== Nascent polypeptide-associated complex subunit alpha-like protein 3 (At5g13850) in Arabidopsis thaliana [Q6ICZ8] ==

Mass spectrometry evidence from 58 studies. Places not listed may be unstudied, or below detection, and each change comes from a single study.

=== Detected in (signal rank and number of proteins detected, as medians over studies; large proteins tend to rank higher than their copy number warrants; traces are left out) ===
cultured cells; no. 270 of 3500 (3 studies, 43 to 860)
mature pollen; no. 440 of 3700 (1 study)
dry seed; no. 590 of 2800 (1 study)
cell suspension culture; no. 860 of 4800 (1 study)
seedling; no. 820 of 3800 (15 studies, middle half 640 to 1100)
seed; no. 930 of 4400 (2 studies, 500 to 1400)
seedling (Arabidopsis thaliana with Actinacidiphila bryophytorum); no. 730 of 2400 (1 study)
seedling (Arabidopsis thaliana with Actinacidiphila cocklensis); no. 780 of 2400 (1 study)
whole plant; no. 1200 of 4600 (5 studies, 420 to 2100)
root; no. 1200 of 4800 (7 studies, 410 to 4300)
leaf trichomes; no. 560 of 940 (1 study)
leaf; no. 960 of 2600 (14 studies, middle half 550 to 1000)
shoot; no. 1400 of 3700 (5 studies, 270 to 1700)
embryo; no. 1100 of 1900 (1 study)
leaf epidermis; no. 1700 of 3700 (1 study)
leaf epidermis (Arabidopsis thaliana with Fusarium graminearum); no. 2100 of 3600 (1 study)
rosette; no. 2600 of 4000 (2 studies, 1700 to 3500)

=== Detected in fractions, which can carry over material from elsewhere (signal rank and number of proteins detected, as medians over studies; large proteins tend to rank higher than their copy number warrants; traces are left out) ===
cell suspension culture, soluble fraction; no. 480 of 6000 (1 study)
chloroplasts; no. 1000 of 3700 (1 study)

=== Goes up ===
rosette leaves of hydroponically grown Arabidopsis thaliana Col-0 plants | iron deficiency vs control | 1.5-fold (n=4)
leaves of 28-day-old Arabidopsis thaliana plants | pNHP1 line vs wild type | 1.6-fold (n=3)
leaves of 28-day-old Arabidopsis thaliana plants | pNHP2 line vs wild type | 1.6-fold (n=3)
rosette leaves of 7-week-old Arabidopsis thaliana Col-0 plants grown in short days | gnat7 knockout vs wild type | 1.5-fold (n=4)
seeds of Arabidopsis thaliana Col-0 | 48 h vs 26 h after imbibition | 3.5-fold (n=3)

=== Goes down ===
dry seeds of Arabidopsis thaliana | YFP-AFP2 overexpression vs Col-0 wild type | 3.5-fold (n=3)
3-day-old Arabidopsis thaliana seedlings | bpg2 mutant with heterozygous uS10c deletion vs wild type | 1.6-fold (n=3)

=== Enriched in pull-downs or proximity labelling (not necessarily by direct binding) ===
anti-GFP pull-downs from Arabidopsis thaliana seedlings | GFP-FREE1 pull-down vs GFP alone | quantified only in GFP-FREE1 (n=3)
streptavidin pull-downs of biotinylated proteins from Arabidopsis thaliana seedlings | Turbo-FMT pull-down vs Turbo-YFP pull-down | 2.6-fold (n=3)

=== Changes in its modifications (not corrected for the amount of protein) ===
S36 phosphorylation (Q6ICZ8): Arabidopsis thaliana suspension cell cultures | phosphate vs phosphate-starved | 2.4-fold lower (n=4)
S36 phosphorylation (Q6ICZ8): Arabidopsis thaliana suspension cell cultures | phosphate vs phosphite | 2.6-fold lower (n=3)